== FAM222B – Protein FAM222B in Homo sapiens ==

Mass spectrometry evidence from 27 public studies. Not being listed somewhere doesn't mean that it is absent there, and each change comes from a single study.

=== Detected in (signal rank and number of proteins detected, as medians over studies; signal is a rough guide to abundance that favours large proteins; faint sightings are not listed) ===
  GAMG cells — rank 2400 of 7400 (1 study)
  iPSC-derived dopaminergic neurons — rank 4100 of 8800 (1 study)
  A2780 cells — rank 3900 of 7300 (1 study)
  melanoma cells — rank 4400 of 7400 (1 study)
  prostate cancer cells — rank 5300 of 9600 (1 study)
  embryonic stem cells — rank 5000 of 8100 (2 studies, 4700 to 5300)
  induced pluripotent stem cells — rank 5200 of 8100 (5 studies, 4600 to 6600)
  MD55A3 cells — rank 5100 of 7700 (1 study)
  U2OS cells — rank 5500 of 8700 (1 study)
  PANC-1 cells — rank 5300 of 7800 (1 study)
  iPSC-derived cardiomyocytes — rank 6800 of 11000 (1 study)
  embryoid bodies — rank 6500 of 9500 (1 study)

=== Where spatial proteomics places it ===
  nucleus — NCI-H1568 cells

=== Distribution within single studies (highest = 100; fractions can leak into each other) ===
  SK-BR-3 cells 100, HCC1954 cells 75, BT-549 cells 70, LCC2 cells 69, down to HCC1569 cells 55

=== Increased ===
  primary B cells isolated from human peripheral blood and cultured; EBV infection (2 days) vs uninfected: 2.5× (n=3)
  primary B cells isolated from human peripheral blood and cultured; EBV infection (4 days) vs uninfected: 2.9× (n=3)
  primary B cells isolated from human peripheral blood and cultured; EBV infection (7 days) vs uninfected: 2.5× (n=3)
  primary B cells isolated from human peripheral blood and cultured; EBV infection (14 days) vs uninfected: 2.4× (n=3)
  FACS-sorted erythroid cells from in vitro differentiation of human CD34+ hematopoietic stem and progenitor cells; polychromatophilic stage vs late basophilic stage: 3.9× (n=4)
  human induced pluripotent stem cells 201B7 vs human dermal fibroblasts HDF1388 in culture; iPSC 201B7 vs parental dermal fibroblasts: quantified only in iPSC (n=3)
  human induced pluripotent stem cells differentiated into keratinocytes in culture; passage 0 vs day 17 of differentiation: 2.6× (n=5)
  human SKBR3 cells; 10-fold excess cysteine vs complete medium (24 h): 2× (n=3)

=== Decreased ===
  embryoid bodies differentiated from human H9 embryonic stem cells vs human H9 embryonic stem cells; embryoid body differentiation vs undifferentiated stem cells: 1.8× (n=3)
  embryoid bodies differentiated from human HS980 embryonic stem cells vs human HS980 embryonic stem cells; embryoid body differentiation vs undifferentiated stem cells: 2× (n=3)
  H9 human embryonic stem cells differentiating into induced neurons by NGN2 induction; day 1 vs day 0 of neuronal differentiation: 1.5× (n=2)
  H9 human embryonic stem cells differentiating into induced neurons by NGN2 induction; day 2 vs day 0 of neuronal differentiation: 1.9× (n=2)
  H9 human embryonic stem cells differentiating into induced neurons by NGN2 induction; day 4 vs day 0 of neuronal differentiation: 1.8× (n=2)
  H9 human embryonic stem cells differentiating into induced neurons by NGN2 induction; day 6 vs day 0 of neuronal differentiation: 1.9× (n=2); this study has 3 more such comparisons
  human induced pluripotent stem cells differentiated into keratinocytes in culture; day 17 of differentiation vs day 0: 3.4× (n=5)
  human PANC-1 pancreatic cancer cells; PRLX-93936 (500 nM, 10 h) vs DMSO: 2× (n=3)
  human PaTu-8988T pancreatic cancer cells; 5 uM brequinar (24 h) vs DMSO: 2× (n=3)

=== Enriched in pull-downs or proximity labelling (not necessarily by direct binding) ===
  GlcNAz click-chemistry pull-downs from human HEK293T cells; GlcNAz labeling vs no GlcNAz: 8.3× (n=3)
  streptavidin pull-downs of biotinylated proteins from human HEK293T cells expressing BioID-Myc constructs; BioID-Myc-EYA4 pull-down vs BioID-Myc alone: quantified only in BioID-EYA4 (n=4)
  streptavidin pull-downs of biotinylated proteins from human HEK-293T cells transduced with lentiviral constructs; TurboID::SQSTM1 pull-down vs TurboID alone: 6.6× (n=4)

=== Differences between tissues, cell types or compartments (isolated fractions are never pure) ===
  Homo sapiens; PC3 vs 22RV1 cells, both vehicle controls in full medium: quantified only in 22RV1 control (n=2)